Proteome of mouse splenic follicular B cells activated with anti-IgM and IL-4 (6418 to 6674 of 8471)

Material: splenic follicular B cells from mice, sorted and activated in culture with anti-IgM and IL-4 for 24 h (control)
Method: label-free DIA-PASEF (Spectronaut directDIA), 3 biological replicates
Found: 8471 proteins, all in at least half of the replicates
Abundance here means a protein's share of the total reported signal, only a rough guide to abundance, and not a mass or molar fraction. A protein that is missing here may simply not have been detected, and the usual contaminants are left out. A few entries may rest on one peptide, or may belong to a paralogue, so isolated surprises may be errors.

| rank | gene name | name | amount (ppm) | detected in |
| --- | --- | --- | --- | --- |
| 6418 | Kif3a | Kinesin-like protein KIF3A | 4.8 | 3/3 |
| 6419 | Tusc2 | Tumor suppressor candidate 2 | 4.8 | 3/3 |
| 6420 | Oxnad1 | Oxidoreductase NAD-binding domain-containing protein 1 | 4.8 | 3/3 |
| 6421 | Pon3 | Serum paraoxonase/lactonase 3 | 4.8 | 3/3 |
| 6422 | Fhip2b | FHF complex subunit HOOK-interacting protein 2B | 4.8 | 3/3 |
| 6423 | Slc35a2 | UDP-galactose translocator | 4.8 | 3/3 |
| 6424 | Ccdc69 | Coiled-coil domain-containing protein 69 | 4.8 | 3/3 |
| 6425 | Pex10 | Peroxisome biogenesis factor 10 | 4.8 | 3/3 |
| 6426 | Fam234a | Protein FAM234A | 4.8 | 3/3 |
| 6427 | Anapc10 | Anaphase-promoting complex subunit 10 | 4.7 | 3/3 |
| 6428 | Phf20 | PHD finger protein 20 | 4.7 | 3/3 |
| 6429 | Arl5c | ADP-ribosylation factor-like protein 5C | 4.7 | 3/3 |
| 6430 | Hmg20b | SWI/SNF-related matrix-associated actin-dependent regulator of chromatin subfamily E member 1-related | 4.7 | 3/3 |
| 6431 | Gins2 | DNA replication complex GINS protein PSF2 | 4.7 | 3/3 |
| 6432 | Fam118a | Protein FAM118A | 4.7 | 3/3 |
| 6433 | Mier3 | Mesoderm induction early response protein 3 | 4.7 | 3/3 |
| 6434 | Pknox1 | Homeobox protein PKNOX1 | 4.7 | 3/3 |
| 6435 | Polr2k | DNA-directed RNA polymerases I, II, and III subunit RPABC4 | 4.7 | 3/3 |
| 6436 | Ifnar2 | Interferon alpha/beta receptor 2 | 4.7 | 3/3 |
| 6437 | Nhlrc3 | NHL repeat-containing protein 3 | 4.7 | 3/3 |
| 6438 | Abcg3 | ATP-binding cassette sub-family G member 3 | 4.7 | 3/3 |
| 6439 | Ndst1 | Bifunctional heparan sulfate N-deacetylase/N-sulfotransferase 1 | 4.7 | 3/3 |
| 6440 | Ankrd50 | F7Ankyrin repeat domain 50 | 4.7 | 3/3 |
| 6441 | Zfp809 | Zinc finger protein 809 | 4.7 | 3/3 |
| 6442 | Micos13 | MICOS complex subunit MIC13 | 4.7 | 3/3 |
| 6443 | Pacs2 | Phosphofurin acidic cluster sorting protein 2 | 4.7 | 3/3 |
| 6444 | Q9CR55 | UPF0547 protein C16orf87 homolog | 4.7 | 3/3 |
| 6445 | Cep164 | Centrosomal protein of 164 kDa | 4.7 | 3/3 |
| 6446 | Pfn2 | Profilin-2 | 4.7 | 3/3 |
| 6447 | Pvr | Q8Ig-like domain-containing protein | 4.7 | 3/3 |
| 6448 | Tomm40l | Mitochondrial import receptor subunit TOM40B | 4.7 | 3/3 |
| 6449 | Rexo1 | RNA exonuclease 1 homolog | 4.7 | 3/3 |
| 6450 | Mapda | N6-Methyl-AMP deaminase | 4.7 | 3/3 |
| 6451 | Taf11 | Transcription initiation factor TFIID subunit 11 | 4.7 | 3/3 |
| 6452 | Gnptg | N-acetylglucosamine-1-phosphotransferase subunit gamma | 4.6 | 3/3 |
| 6453 | Marcksl1 | MARCKS-related protein | 4.6 | 3/3 |
| 6454 | Rbks | Ribokinase | 4.6 | 3/3 |
| 6455 | Tmco6 | Transmembrane and coiled-coil domain-containing protein 6 | 4.6 | 3/3 |
| 6456 | Slc30a5 | Proton-coupled zinc antiporter SLC30A5 | 4.6 | 3/3 |
| 6457 | Tnik | Traf2 and NCK-interacting protein kinase | 4.6 | 3/3 |
| 6458 | Rab12 | Ras-related protein Rab-12 | 4.6 | 3/3 |
| 6459 | Pros1 | Vitamin K-dependent protein S | 4.6 | 3/3 |
| 6460 | Il27ra | Interleukin-27 receptor subunit alpha | 4.6 | 3/3 |
| 6461 | Zbtb43 | Zinc finger and BTB domain-containing protein 43 | 4.6 | 3/3 |
| 6462 | Pinx1 | PIN2/TERF1-interacting telomerase inhibitor 1 | 4.6 | 3/3 |
| 6463 | Spart | Spartin | 4.6 | 3/3 |
| 6464 | Cacfd1 | Calcium channel flower homolog | 4.6 | 2/3 |
| 6465 | Mink1 | Misshapen-like kinase 1 | 4.6 | 3/3 |
| 6466 | Cpped1 | Serine/threonine-protein phosphatase CPPED1 | 4.6 | 3/3 |
| 6467 | Smpd1 | Sphingomyelin phosphodiesterase | 4.6 | 3/3 |
| 6468 | Nabp2 | SOSS complex subunit B1 | 4.6 | 3/3 |
| 6469 | Trpm7 | Transient receptor potential cation channel subfamily M member 7 | 4.6 | 3/3 |
| 6470 | Nrp1 | Neuropilin-1 | 4.6 | 3/3 |
| 6471 | Skil | Ski-like protein | 4.6 | 3/3 |
| 6472 | Adgre1 | Adhesion G protein-coupled receptor E1 | 4.6 | 3/3 |
| 6473 | Pik3r5 | Phosphoinositide 3-kinase regulatory subunit 5 | 4.6 | 3/3 |
| 6474 | Lyrm2 | LYR motif-containing protein 2 | 4.6 | 3/3 |
| 6475 | Slc66a3 | Solute carrier family 66 member 3 | 4.6 | 3/3 |
| 6476 | Fpgt | Fucose-1-phosphate guanylyltransferase | 4.5 | 3/3 |
| 6477 | Cdk10 | Cyclin-dependent kinase 10 | 4.5 | 3/3 |
| 6478 | Stxbp1 | Syntaxin-binding protein 1 | 4.5 | 3/3 |
| 6479 | Usp40 | Ubiquitin carboxyl-terminal hydrolase 40 | 4.5 | 3/3 |
| 6480 | Tmcc1 | Transmembrane and coiled-coil domains protein 1 | 4.5 | 3/3 |
| 6481 | Cldnd1 | Claudin domain-containing protein 1 | 4.5 | 3/3 |
| 6482 | Ptpn22 | Tyrosine-protein phosphatase non-receptor type 22 | 4.5 | 3/3 |
| 6483 | RO60 | RNA-binding protein Ro60 | 4.5 | 3/3 |
| 6484 | Pde4dip | Myomegalin | 4.5 | 3/3 |
| 6485 | Sntb2 | Beta-2-syntrophin | 4.5 | 3/3 |
| 6486 | Orai1 | Calcium release-activated calcium channel protein 1 | 4.5 | 3/3 |
| 6487 | Klhl42 | Kelch-like protein 42 | 4.5 | 3/3 |
| 6488 | Dhx32 | Putative pre-mRNA-splicing factor ATP-dependent RNA helicase DHX32 | 4.5 | 3/3 |
| 6489 | Klhl18 | Kelch-like protein 18 | 4.5 | 3/3 |
| 6490 | Slc38a10 | Solute carrier family 38 member 10 | 4.5 | 3/3 |
| 6491 | Mfsd5 | Molybdate-anion transporter | 4.5 | 3/3 |
| 6492 | Bcdin3d | RNA 5'-monophosphate methyltransferase | 4.5 | 3/3 |
| 6493 | Tmem19 | Transmembrane protein 19 | 4.5 | 3/3 |
| 6494 | Ss18 | Protein SSXT | 4.5 | 3/3 |
| 6495 | Edem2 | ER degradation-enhancing alpha-mannosidase-like protein 2 | 4.5 | 3/3 |
| 6496 | Rnf121 | E3 ubiquitin ligase Rnf121 | 4.5 | 3/3 |
| 6497 | Endov | Endonuclease V | 4.5 | 3/3 |
| 6498 | Tmem254 | Transmembrane protein 254 | 4.5 | 3/3 |
| 6499 | Dcaf10 | DDB1- and CUL4-associated factor 10 | 4.4 | 3/3 |
| 6500 | Fam185a | Protein FAM185A | 4.4 | 3/3 |
| 6501 | Plekha5 | A0A0N4Pleckstrin homology domain containing, family A member 5 | 4.4 | 3/3 |
| 6502 | Pirb | Paired immunoglobulin-like receptor B | 4.4 | 3/3 |
| 6503 | Miga1 | Mitoguardin 1 | 4.4 | 3/3 |
| 6504 | Fam43a | Protein FAM43A | 4.4 | 3/3 |
| 6505 | Zxdc | Zinc finger protein ZXDC | 4.4 | 3/3 |
| 6506 | Pygo2 | Q80Pygopus 2 | 4.4 | 3/3 |
| 6507 | Cep162 | Centrosomal protein of 162 kDa | 4.4 | 3/3 |
| 6508 | Klhl7 | Kelch-like protein 7 | 4.4 | 3/3 |
| 6509 | Slc25a36 | Solute carrier family 25 member 36 | 4.4 | 3/3 |
| 6510 | Rad51d | DNA repair protein RAD51 homolog 4 | 4.4 | 3/3 |
| 6511 | Stradb | STE20-related kinase adapter protein beta | 4.4 | 3/3 |
| 6512 | Ccne1 | G1/S-specific cyclin-E1 | 4.4 | 3/3 |
| 6513 | Sac3d1 | SAC3 domain-containing protein 1 | 4.4 | 3/3 |
| 6514 | Kif3b | Kinesin-like protein KIF3B | 4.4 | 3/3 |
| 6515 | Cep44 | Centrosomal protein of 44 kDa | 4.4 | 3/3 |
| 6516 | Nkap | NF-kappa-B-activating protein | 4.4 | 3/3 |
| 6517 | Naif1 | Nuclear apoptosis-inducing factor 1 | 4.4 | 3/3 |
| 6518 | Txndc16 | Thioredoxin domain-containing protein 16 | 4.4 | 3/3 |
| 6519 | Dusp22 | Dual specificity protein phosphatase 22 | 4.4 | 3/3 |
| 6520 | Usb1 | U6 snRNA phosphodiesterase 1 | 4.4 | 3/3 |
| 6521 | Sdf2 | Stromal cell-derived factor 2 | 4.4 | 3/3 |
| 6522 | Apex2 | DNA-(apurinic or apyrimidinic site) endonuclease 2 | 4.4 | 3/3 |
| 6523 | Znhit2 | Zinc finger HIT domain-containing protein 2 | 4.3 | 3/3 |
| 6524 | Srfbp1 | Serum response factor-binding protein 1 | 4.3 | 3/3 |
| 6525 | Elmo3 | Engulfment and cell motility protein 3 | 4.3 | 3/3 |
| 6526 | Plekhf1 | Pleckstrin homology domain-containing family F member 1 | 4.3 | 3/3 |
| 6527 | Sumf1 | Formylglycine-generating enzyme | 4.3 | 3/3 |
| 6528 | Anapc16 | Anaphase-promoting complex subunit 16 | 4.3 | 3/3 |
| 6529 | R3hdm2 | R3H domain-containing protein 2 | 4.3 | 3/3 |
| 6530 | Clcn7 | H(+)/Cl(-) exchange transporter 7 | 4.3 | 3/3 |
| 6531 | Ca6 | Carbonic anhydrase 6 | 4.3 | 3/3 |
| 6532 | Arl6ip1 | ADP-ribosylation factor-like protein 6-interacting protein 1 | 4.3 | 3/3 |
| 6533 | Sirpa | Tyrosine-protein phosphatase non-receptor type substrate 1 | 4.3 | 3/3 |
| 6534 | Homez | Homeobox and leucine zipper protein Homez | 4.3 | 3/3 |
| 6535 | Tacc3 | Transforming acidic coiled-coil-containing protein 3 | 4.3 | 3/3 |
| 6536 | Tysnd1 | Peroxisomal leader peptide-processing protease | 4.3 | 3/3 |
| 6537 | Chek1 | Serine/threonine-protein kinase Chk1 | 4.3 | 3/3 |
| 6538 | Mib2 | E3 ubiquitin-protein ligase MIB2 | 4.3 | 3/3 |
| 6539 | Tpcn1 | Two pore calcium channel protein 1 | 4.3 | 3/3 |
| 6540 | Q3TEI4 | Uncharacterized protein C15orf39 homolog | 4.3 | 3/3 |
| 6541 | Scd1 | Acyl-CoA desaturase 1 | 4.3 | 3/3 |
| 6542 | Vgll4 | Transcription cofactor vestigial-like protein 4 | 4.3 | 3/3 |
| 6543 | Pde3b | cGMP-inhibited 3',5'-cyclic phosphodiesterase 3B | 4.3 | 3/3 |
| 6544 | Akr1e2 | 1,5-anhydro-D-fructose reductase | 4.3 | 3/3 |
| 6545 | Slc9a6 | Sodium/hydrogen exchanger 6 | 4.3 | 3/3 |
| 6546 | R3hdm1 | B9R3hdm1 protein | 4.3 | 3/3 |
| 6547 | Scd2 | Stearoyl-CoA desaturase 2 | 4.3 | 3/3 |
| 6548 | Rybp | RING1 and YY1-binding protein | 4.3 | 3/3 |
| 6549 | Miga2 | Mitoguardin 2 | 4.3 | 3/3 |
| 6550 | Usf1 | Upstream stimulatory factor 1 | 4.3 | 3/3 |
| 6551 | Taf1d | TATA box-binding protein-associated factor RNA polymerase I subunit D | 4.3 | 3/3 |
| 6552 | Bfar | Bifunctional apoptosis regulator | 4.3 | 3/3 |
| 6553 | Ccnb1 | G2/mitotic-specific cyclin-B1 | 4.3 | 3/3 |
| 6554 | Pls3 | Plastin-3 | 4.3 | 3/3 |
| 6555 | Lysmd1 | LysM and putative peptidoglycan-binding domain-containing protein 1 | 4.3 | 3/3 |
| 6556 | P04940 | Ig kappa chain V-VI region NQ2-17.4.1 | 4.3 | 3/3 |
| 6557 | Cdc45 | Cell division control protein 45 homolog | 4.3 | 3/3 |
| 6558 | Bmf | Bcl-2-modifying factor | 4.3 | 3/3 |
| 6559 | Sesn2 | Sestrin-2 | 4.2 | 3/3 |
| 6560 | mt-Nd3 | NADH-ubiquinone oxidoreductase chain 3 | 4.2 | 3/3 |
| 6561 | Mthfr | Methylenetetrahydrofolate reductase (NADPH) | 4.2 | 3/3 |
| 6562 | Nfya | Nuclear transcription factor Y subunit alpha | 4.2 | 3/3 |
| 6563 | Slain1 | SLAIN motif-containing protein 1 | 4.2 | 3/3 |
| 6564 | Bst2 | Bone marrow stromal antigen 2 | 4.2 | 3/3 |
| 6565 | Optn | Optineurin | 4.2 | 3/3 |
| 6566 | Bahd1 | Bromo adjacent homology domain-containing 1 protein | 4.2 | 3/3 |
| 6567 | Rgp1 | RAB6A-GEF complex partner protein 2 | 4.2 | 3/3 |
| 6568 | Pclaf | PCNA-associated factor | 4.2 | 3/3 |
| 6569 | Ankrd39 | Ankyrin repeat domain-containing protein 39 | 4.2 | 3/3 |
| 6570 | Tab3 | TGF-beta-activated kinase 1 and MAP3K7-binding protein 3 | 4.2 | 3/3 |
| 6571 | Cox7c | Cytochrome c oxidase subunit 7C, mitochondrial | 4.2 | 3/3 |
| 6572 | Nudt18 | 8-oxo-dGDP phosphatase NUDT18 | 4.2 | 3/3 |
| 6573 | Bpgm | Bisphosphoglycerate mutase | 4.2 | 3/3 |
| 6574 | Pias3 | E3 SUMO-protein ligase PIAS3 | 4.2 | 3/3 |
| 6575 | Rcan1 | Calcipressin-1 | 4.2 | 3/3 |
| 6576 | Upf3a | Q3UPF3 regulator of nonsense transcripts homolog A (Yeast) | 4.2 | 3/3 |
| 6577 | Pex26 | Peroxisome assembly protein 26 | 4.2 | 3/3 |
| 6578 | Tasl | TLR adapter interacting with SLC15A4 on the lysosome | 4.2 | 3/3 |
| 6579 | Ggh | Gamma-glutamyl hydrolase | 4.1 | 3/3 |
| 6580 | Med11 | Mediator of RNA polymerase II transcription subunit 11 | 4.1 | 3/3 |
| 6581 | Alkbh4 | Alpha-ketoglutarate-dependent dioxygenase alkB homolog 4 | 4.1 | 3/3 |
| 6582 | Swt1 | Transcriptional protein SWT1 | 4.1 | 3/3 |
| 6583 | Atpsckmt | ATP synthase subunit C lysine N-methyltransferase | 4.1 | 3/3 |
| 6584 | Mms22l | Protein MMS22-like | 4.1 | 3/3 |
| 6585 | Ocrl | Inositol polyphosphate 5-phosphatase OCRL | 4.1 | 3/3 |
| 6586 | Nr4a1 | Nuclear receptor subfamily 4 group A member 1 | 4.1 | 3/3 |
| 6587 | Csnk1g1 | Casein kinase I isoform gamma-1 | 4.1 | 3/3 |
| 6588 | Fam120b | Constitutive coactivator of peroxisome proliferator-activated receptor gamma | 4.1 | 3/3 |
| 6589 | Rnf145 | RING finger protein 145 | 4.1 | 3/3 |
| 6590 | Dnajc30 | DnaJ homolog subfamily C member 30, mitochondrial | 4.1 | 3/3 |
| 6591 | Mrpl34 | Large ribosomal subunit protein bL34m | 4.1 | 3/3 |
| 6592 | Dnph1 | 5-hydroxymethyl-dUMP N-hydrolase | 4.1 | 3/3 |
| 6593 | Rab28 | Ras-related protein Rab-28 | 4.1 | 3/3 |
| 6594 | Brf1 | Transcription factor IIIB 90 kDa subunit | 4.1 | 3/3 |
| 6595 | Znf385a | Zinc finger protein 385A | 4.1 | 3/3 |
| 6596 | Samd1 | Sterile alpha motif domain-containing protein 1 | 4.1 | 3/3 |
| 6597 | Tns3 | Tensin-3 | 4.1 | 3/3 |
| 6598 | Tspan14 | Tetraspanin-14 | 4.1 | 3/3 |
| 6599 | Elk4 | ETS domain-containing protein Elk-4 | 4.1 | 3/3 |
| 6600 | Uevld | Ubiquitin-conjugating enzyme E2 variant 3 | 4.1 | 3/3 |
| 6601 | Vamp2 | Vesicle-associated membrane protein 2 | 4.1 | 3/3 |
| 6602 | Rnf170 | E3 ubiquitin-protein ligase RNF170 | 4.1 | 3/3 |
| 6603 | Mid1ip1 | Mid1-interacting protein 1 | 4.1 | 3/3 |
| 6604 | Tjp2 | Tight junction protein 2 | 4.1 | 3/3 |
| 6605 | Hgsnat | Heparan-alpha-glucosaminide N-acetyltransferase | 4.1 | 3/3 |
| 6606 | Phyh | Phytanoyl-CoA dioxygenase, peroxisomal | 4.1 | 3/3 |
| 6607 | Tyw3 | tRNA wybutosine-synthesizing protein 3 homolog | 4 | 3/3 |
| 6608 | Siah1a | E3 ubiquitin-protein ligase SIAH1A | 4 | 3/3 |
| 6609 | Lgals3bp | Galectin-3-binding protein | 4 | 3/3 |
| 6610 | Ppp1r13b | Apoptosis-stimulating of p53 protein 1 | 4 | 3/3 |
| 6611 | Vhl | von Hippel-Lindau disease tumor suppressor | 4 | 3/3 |
| 6612 | Icoslg | ICOS ligand | 4 | 3/3 |
| 6613 | Lax1 | Lymphocyte transmembrane adapter 1 | 4 | 3/3 |
| 6614 | Manea | Glycoprotein endo-alpha-1,2-mannosidase | 4 | 3/3 |
| 6615 | Mllt10 | Protein AF-10 | 4 | 3/3 |
| 6616 | Cnr2 | Cannabinoid receptor 2 | 4 | 3/3 |
| 6617 | Dcaf12 | DDB1- and CUL4-associated factor 12 | 4 | 3/3 |
| 6618 | Coa5 | Cytochrome c oxidase assembly factor 5 | 4 | 3/3 |
| 6619 | Csnk1g2 | Casein kinase I isoform gamma-2 | 4 | 3/3 |
| 6620 | Pnisr | Arginine/serine-rich protein PNISR | 4 | 3/3 |
| 6621 | Eps8l1 | Epidermal growth factor receptor kinase substrate 8-like protein 1 | 4 | 3/3 |
| 6622 | Klf2 | Krueppel-like factor 2 | 4 | 3/3 |
| 6623 | C2cd2l | Phospholipid transfer protein C2CD2L | 4 | 3/3 |
| 6624 | H1-6 | Histone H1t | 4 | 3/3 |
| 6625 | Clk1 | Dual specificity protein kinase CLK1 | 4 | 3/3 |
| 6626 | Fam168b | Myelin-associated neurite-outgrowth inhibitor | 4 | 3/3 |
| 6627 | Ncaph2 | Condensin-2 complex subunit H2 | 4 | 3/3 |
| 6628 | Eef1akmt4-Ece2 | EEF1AKMT4-ECE2 readthrough transcript protein | 4 | 3/3 |
| 6629 | Rbbp8 | DNA endonuclease RBBP8 | 4 | 3/3 |
| 6630 | Tstd2 | Thiosulfate sulfurtransferase/rhodanese-like domain-containing protein 2 | 4 | 3/3 |
| 6631 | Tbrg1 | Transforming growth factor beta regulator 1 | 4 | 3/3 |
| 6632 | Fbxl17 | F-box/LRR-repeat protein 17 | 4 | 3/3 |
| 6633 | Rab39a | Ras-related protein Rab-39A | 4 | 3/3 |
| 6634 | Kiaa0753 | Protein moonraker | 4 | 3/3 |
| 6635 | Nopchap1 | NOP protein chaperone 1 | 4 | 3/3 |
| 6636 | Reep3 | Receptor expression-enhancing protein 3 | 4 | 3/3 |
| 6637 | Q5XFZ0 | UPF0711 protein C18orf21 homolog | 4 | 3/3 |
| 6638 | Map3k20 | Mitogen-activated protein kinase kinase kinase 20 | 4 | 3/3 |
| 6639 | Plxna1 | Plexin-A1 | 4 | 3/3 |
| 6640 | Gch1 | GTP cyclohydrolase 1 | 4 | 3/3 |
| 6641 | Muc17 | E9Mucin 3, intestinal | 4 | 3/3 |
| 6642 | Snapc2 | snRNA-activating protein complex subunit 2 | 4 | 3/3 |
| 6643 | Alpl | Alkaline phosphatase, tissue-nonspecific isozyme | 4 | 3/3 |
| 6644 | Entpd4 | Ectonucleoside triphosphate diphosphohydrolase 4 | 4 | 3/3 |
| 6645 | Eif4ebp1 | Eukaryotic translation initiation factor 4E-binding protein 1 | 4 | 3/3 |
| 6646 | Decr2 | Peroxisomal 2,4-dienoyl-CoA reductase [(3E)-enoyl-CoA-producing] | 4 | 3/3 |
| 6647 | Talpid3 | Protein TALPID3 | 4 | 3/3 |
| 6648 | E4f1 | Transcription factor E4F1 | 3.9 | 3/3 |
| 6649 | Mtatp8 | ATP synthase F(0) complex subunit 8 | 3.9 | 3/3 |
| 6650 | Dap | Death-associated protein 1 | 3.9 | 3/3 |
| 6651 | Cep55 | Centrosomal protein of 55 kDa | 3.9 | 3/3 |
| 6652 | Hmcn1 | Hemicentin-1 | 3.9 | 2/3 |
| 6653 | Evi5l | H3Ecotropic viral integration site 5 like | 3.9 | 3/3 |
| 6654 | mt-Nd2 | NADH-ubiquinone oxidoreductase chain 2 | 3.9 | 3/3 |
| 6655 | Natd1 | Protein NATD1 | 3.9 | 3/3 |
| 6656 | Ttl | Tubulin--tyrosine ligase | 3.9 | 3/3 |
| 6657 | Cfap298 | Cilia- and flagella-associated protein 298 | 3.9 | 3/3 |
| 6658 | Usp30 | Ubiquitin carboxyl-terminal hydrolase 30 | 3.9 | 3/3 |
| 6659 | Atrn | Attractin | 3.9 | 3/3 |
| 6660 | Rbms2 | RNA-binding motif, single-stranded-interacting protein 2 | 3.9 | 3/3 |
| 6661 | Bcl11b | B-cell lymphoma/leukemia 11B | 3.9 | 3/3 |
| 6662 | Lrrc42 | Leucine-rich repeat-containing protein 42 | 3.9 | 3/3 |
| 6663 | Timm17a | Mitochondrial import inner membrane translocase subunit Tim17-A | 3.9 | 3/3 |
| 6664 | Paip2 | Polyadenylate-binding protein-interacting protein 2 | 3.9 | 3/3 |
| 6665 | Ankrd54 | Ankyrin repeat domain-containing protein 54 | 3.9 | 3/3 |
| 6666 | Mgat5 | Alpha-1,6-mannosylglycoprotein 6-beta-N-acetylglucosaminyltransferase A | 3.9 | 3/3 |
| 6667 | Slc35b3 | Adenosine 3'-phospho 5'-phosphosulfate transporter 2 | 3.9 | 3/3 |
| 6668 | Atp1a3 | Sodium/potassium-transporting ATPase subunit alpha-3 | 3.9 | 3/3 |
| 6669 | COA4 | Cytochrome c oxidase assembly factor 4 homolog, mitochondrial | 3.9 | 3/3 |
| 6670 | Immp2l | Mitochondrial inner membrane protease subunit 2 | 3.9 | 3/3 |
| 6671 | Zdhhc4 | Palmitoyltransferase ZDHHC4 | 3.9 | 3/3 |
| 6672 | Kdm4b | Lysine-specific demethylase 4B | 3.9 | 3/3 |
| 6673 | Pmm1 | Phosphomannomutase 1 | 3.9 | 3/3 |
| 6674 | Rnf8 | E3 ubiquitin-protein ligase RNF8 | 3.9 | 3/3 |